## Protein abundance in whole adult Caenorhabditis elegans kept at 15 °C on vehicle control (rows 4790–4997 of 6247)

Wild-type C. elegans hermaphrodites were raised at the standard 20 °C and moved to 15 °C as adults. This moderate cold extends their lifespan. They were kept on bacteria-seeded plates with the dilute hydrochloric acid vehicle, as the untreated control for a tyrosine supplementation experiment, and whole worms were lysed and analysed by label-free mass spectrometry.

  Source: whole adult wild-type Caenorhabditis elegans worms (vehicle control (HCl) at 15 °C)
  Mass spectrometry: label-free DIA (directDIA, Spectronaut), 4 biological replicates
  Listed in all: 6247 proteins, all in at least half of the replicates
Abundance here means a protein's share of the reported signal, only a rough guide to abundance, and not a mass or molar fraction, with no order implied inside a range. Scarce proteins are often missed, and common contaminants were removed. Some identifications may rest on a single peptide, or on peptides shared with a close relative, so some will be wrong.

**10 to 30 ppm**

| Gene or accession | Description |
| --- | --- |
| aak-1 | 5'-AMP-activated protein kinase catalytic subunit alpha-1 |
| acl-6 | Probable glycerol-3-phosphate acyltransferase, mitochondrial |
| aph-1 | Gamma-secretase subunit aph-1 |
| arr-1 | Beta-arrestin arr-1 |
| B0205.8 | TFG domain-containing protein |
| B0303.7 | Uncharacterized protein B0303.7 |
| B0336.5a | ARF7 effector protein C-terminal domain-containing protein |
| B0507.2 | BRO1 domain-containing protein BROX homolog |
| bet-1 | Bromodomain-containing protein bet-1 |
| bli-4 | Endoprotease bli-4 |
| C01B10.9 | Bis(5'-adenosyl)-triphosphatase |
| C02B10.3 | EGF-like domain-containing protein C02B10.3 |
| C04G6.3 | Phospholipase |
| C05D2.5 |  |
| C07G3.9a | glucuronosyltransferase |
| C09D4.4a | DUF676 domain-containing protein |
| C09G4.4 |  |
| C10C5.6a | Raptor N-terminal CASPase-like domain-containing protein |
| C14C6.2a | ShKT domain-containing protein |
| C25A1.1 | FAM192A\/Fyv6 N-terminal domain-containing protein |
| C25E10.8 | TIL domain-containing protein |
| C25G6.2 | Tetraspanin |
| C26G2.2b | Hyphal_reg_CWP domain-containing protein |
| C34C12.2 | Fibronectin type-III domain-containing protein |
| C36B1.12a |  |
| C42C1.12 | PAP2_C domain-containing protein |
| C43E11.11 | Conserved oligomeric Golgi complex subunit 5 |
| C44H4.4 | Chorein N-terminal domain-containing protein |
| C50D2.7 | Probable ADP-dependent glucokinase |
| C53A5.6a | RING-type domain-containing protein |
| C53B4.5 | Nematode cuticle collagen N-terminal domain-containing protein |
| C54E4.2a | Thyroglobulin type-1 domain-containing protein |
| C55A6.5 | C-factor |
| C56A3.2a | Transthyretin-like family protein |
| cab-1 | Protein cab-1 |
| cdc-25.1 | M-phase inducer phosphatase cdc-25.1 |
| ced-4 | Cell death protein 4 |
| cel-1 | mRNA-capping enzyme |
| cht-1 | Probable endochitinase |
| cnt-1 | Arf-GAP with ANK repeat and PH domain-containing protein cnt-1 |
| cyy-1 | Cyclin-Y |
| D1007.16 | Ell-associated factor Eaf |
| D1086.6 | DUF19 domain-containing protein |
| D2030.7 | C2H2-type domain-containing protein |
| dpy-31 | Zinc metalloproteinase dpy-31 |
| efr-3 | Protein EFR3 homolog |
| eral-1 | GTPase Era, mitochondrial |
| ergo-1 | Piwi-like protein ergo-1 |
| F02H6.5a | FAD\/NAD(P)-binding domain-containing protein |
| F08A8.7 | DUF38 domain-containing protein |
| F08F8.2 | 3-hydroxy-3-methylglutaryl coenzyme A reductase |
| F10D7.5a | Neuralized-like protein 2 |
| F10E9.4 | Uncharacterized protein F10E9.4 |
| F11A3.2a | Translation initiation factor eIF-2B subunit delta |
| F11E6.7 | CID domain-containing protein |
| F13D11.1 | Putative acid phosphatase 5 |
| F19B10.10 | RING-type domain-containing protein |
| F21D5.3a | Multicopper oxidase |
| F21H11.2a | MOR2-PAG1_N domain-containing protein |
| F26E4.3 | Uncharacterized peptidase C1-like protein F26E4.3 |
| F26F4.7 | RING-type E3 ubiquitin transferase |
| F29B9.10 |  |
| F32B6.8b | Rab-GAP TBC domain-containing protein |
| F32D1.7 | Protein lilliputian |
| F33A8.4 | CTCHY-type domain-containing protein |
| F33H2.3 | Acidic leucine-rich nuclear phosphoprotein 32-related protein 1 |
| F35G12.1a | Malonyl-CoA decarboxylase, mitochondrial |
| F35H12.5 | Uncharacterized protein F35H12.5 |
| F36F2.4 | t-SNARE coiled-coil homology domain-containing protein |
| F37D6.1 | BRCT domain-containing protein |
| F38E9.1 | PLCXc domain-containing protein |
| F41E7.8 |  |
| F43E2.2 | RNA polymerase Rpb4\/RPC9 core domain-containing protein |
| F43H9.1a | Enoyl-CoA hydratase |
| F45E1.7a | SH3 domain-containing protein |
| F45F2.2 | Histone H2A\/H2B\/H3 domain-containing protein |
| F52B11.3 | PAN domain protein |
| F53E10.1 | MOSC domain-containing protein |
| F53F8.5 | SAM domain-containing protein |
| F53G2.6a | Xpo1 domain-containing protein |
| F54D1.6 | Uncharacterized protein F54D1.6 |
| F54E4.3 | DUF19 domain-containing protein |
| F55C12.5b | SMP-LTD domain-containing protein |
| F55C7.7a | CRAL-TRIO domain-containing protein |
| F56A6.1a | Piwi domain-containing protein |
| F56G4.2 | F-box domain-containing protein |
| F57B10.7 | Trehalase |
| F58G11.3a | HTH OST-type domain-containing protein |
| F59E12.11 | BLOC-1-related complex subunit 5 |
| fbxl-3 | Putative RNA-binding protein EEED8.10 |
| gld-3 | Defective in germ line development protein 3 |
| gly-10 | Putative polypeptide N-acetylgalactosaminyltransferase 10 |
| H14N18.1a | BAG domain-containing protein |
| ina-1 | Integrin alpha ina-1 |
| K07A12.1 | Nulp1-pending protein |
| K07G5.5 | Cation efflux protein cytoplasmic domain-containing protein |
| K09C4.5 | Major facilitator superfamily (MFS) profile domain-containing protein |
| K10D2.3 | RNA uridylyltransferase |
| K11D12.13 | BPTI\/Kunitz inhibitor domain-containing protein |
| K11H3.6 | Ribosomal protein |
| knl-1 | Outer kinetochore KNL1 complex subunit knl-1 |
| lap-1 | Leucine aminopeptidase 1 |
| lin-54 | Protein lin-54 |
| lsy-13 | ING family member lsy-13 |
| M05D6.5b | HIG1 domain-containing protein |
| M05D6.7 | Trimethyllysine dioxygenase, mitochondrial |
| mak-2 | MAP kinase-activated protein kinase mak-2 |
| mat-2 | Anaphase-promoting complex subunit 1 |
| mdt-1.2 | Mediator of RNA polymerase II transcription subunit 1.2 |
| mdt-17 | Mediator of RNA polymerase II transcription subunit 17 |
| mec-17 | Alpha-tubulin N-acetyltransferase 1 |
| mep-1 | MOG interacting and ectopic P-granules protein 1 |
| mig-22 | Chondroitin sulfate synthase mig-22 |
| nhx-2 | Na(+)/H(+) exchanger protein 2 |
| orc-2 | Origin recognition complex subunit 2 |
| oxy-4 | Probable cytosolic Fe-S cluster assembly factor oxy-4 |
| pamn-1 | Probable peptidyl-glycine alpha-amidating monooxygenase pamn-1 |
| pat-2 | Integrin alpha pat-2 |
| pcm-1 | Protein-L-isoaspartate O-methyltransferase |
| pdf-1 | Pigment dispersing factor homolog pdf-1 |
| pek-1 | Eukaryotic translation initiation factor 2-alpha kinase pek-1 |
| pos-1 | RNA-binding protein pos-1 |
| R01B10.6 | Seipin |
| R11E3.7a |  |
| R17.3a | SMB domain-containing protein |
| rcor-1 | REST corepressor rcor-1 |
| rha-2 | Putative ATP-dependent RNA helicase rha-2 |
| rheb-1 | GTP-binding protein Rheb homolog 1 |
| rrp-8 | Ribosomal RNA-processing protein 8 |
| sel-2 | Putative neurobeachin homolog |
| seld-1 | Probable selenide, water dikinase |
| selt-1.1 | Thioredoxin reductase-like selenoprotein T homolog selt-1.1 |
| sep-1 | Separin homolog sep-1 |
| set-26 | Histone-lysine N-methyltransferase set-26 |
| seu-1 | Protein seu-1 |
| sin-3 | Paired amphipathic helix protein sin-3 |
| sop-3 | Mediator of RNA polymerase II transcription subunit 1.1 |
| spdl-1 | Spindly-like protein spdl-1 |
| sqv-3 | Xylosylprotein 4-beta-galactosyltransferase |
| ssl-1 | Helicase ssl-1 |
| sta-1 | Signal transducer and activator of transcription 1 |
| sut-2 | Zinc finger CCCH domain-containing protein 14 |
| swsn-7 | SWI/SNF chromatin remodeling complex subunit swsn-7 |
| T03D8.3 | Neuroendocrine protein 7B2 |
| T04C9.1a | Rho GTPase-activating protein 26 |
| T04D1.4 |  |
| T06D4.1a | Type VI secretion system protein TssA |
| T07D4.5 | P53 and DNA damage-regulated protein 1 |
| T11B7.5 | Secreted protein |
| T19B10.3 | Beta-galactosidase |
| T23F2.3/T23F2.5 | UPF0057 membrane protein T23F2.3 |
| T24B8.7a | UBA domain-containing protein |
| T24C4.7 | C2H2-type domain-containing protein |
| T24D1.4 | Dol-P-Glc:Glc(2)Man(9)GlcNAc(2)-PP-Dol alpha-1,2-glucosyltransferase |
| T27F6.6 | Putative neutral sphingomyelinase |
| taf-10 | Transcription initiation factor TFIID subunit 10 |
| trpp-8 | Trafficking protein particle complex subunit 8 |
| uda-1 | Nucleoside-diphosphatase uda-1 |
| ulp-1 | Sentrin-specific protease |
| vha-17 | V-type proton ATPase subunit e |
| vps-16 | Vacuolar protein sorting-associated protein 16 homolog |
| W02B12.1 | Lipase_GDSL domain-containing protein |
| W09G3.3 | Hemimethylated DNA-binding domain-containing protein |
| Y105C5B.13 | Skp1-related protein |
| Y105C5B.9 | Phytanoyl-CoA dioxygenase domain-containing protein 1 homolog |
| Y105E8A.1b | Glutaredoxin domain-containing protein |
| Y105E8A.8 | WD_REPEATS_REGION domain-containing protein |
| Y105E8B.6 | BZIP domain-containing protein |
| Y110A7A.9a | WD_REPEATS_REGION domain-containing protein |
| Y119D3B.12a | LUC7 related splicing factor homolog |
| Y119D3B.7 | F-box domain-containing protein |
| Y17G7B.9 | PPIase cyclophilin-type domain-containing protein |
| Y17G9B.5 | Evolutionarily conserved signaling intermediate in Toll pathway, mitochondrial |
| Y22F5A.3a | Synaptosomal-associated protein |
| Y37E11AL.3 | Retrotransposon gag protein |
| Y37H2A.1a | Deoxyribonuclease TATDN2 |
| Y42G9A.2 | Secreted protein |
| Y42G9A.6a | ABC transporter domain-containing protein |
| Y43F8C.20 |  |
| Y45G5AM.7a | Cilia- and flagella-associated protein 157 |
| Y48A6C.4 | Pre-rRNA-processing protein Ipi1 N-terminal domain-containing protein |
| Y48C3A.14a | DNA topoisomerase |
| Y48G1C.8a | OTU domain-containing protein |
| Y52B11A.9 | DNA\/RNA-binding protein Kin17 WH-like domain-containing protein |
| Y53C10A.5 | Lipid desaturase domain-containing protein |
| Y53F4B.3 | Transcription factor CBF\/NF-Y\/archaeal histone domain-containing protein |
| Y54F10AL.2a | PIN domain-containing protein |
| Y54G9A.5 |  |
| Y58A7A.3 | IBR domain-containing protein |
| Y62F5A.9 |  |
| Y65B4A.2a | Peptidase C1A papain C-terminal domain-containing protein |
| Y69A2AR.30a | HORMA domain-containing protein |
| Y6B3A.1a | SEC7 domain-containing protein |
| Y71H2AM.17 | HMG box domain-containing protein |
| Y71H2AM.3 | E3 ubiquitin-protein ligase E3D |
| Y75B8A.14 | GPN-loop GTPase 3 |
| Y92H12BM.1 | WW domain-containing protein |
| ZC155.4 | GP-PDE domain-containing protein |
| ZC443.1 | NADP-dependent oxidoreductase domain-containing protein |
| ZC455.6a | UDP-glucuronosyltransferase |
| ZC513.12 |  |
| ZC8.4f | Lin-5 (Five) Interacting protein |
| ZK563.7 | Apyrase |
| ZK637.14 | Uncharacterized RING finger protein ZK637.14 |
| ZK742.4 | NADH:flavin oxidoreductase\/NADH oxidase N-terminal domain-containing protein |
| ZK813.2 | Neuropeptide-Like Protein |
| ZK813.7 | Neuropeptide-Like Protein |
| ZK973.3 | PPM-type phosphatase domain-containing protein |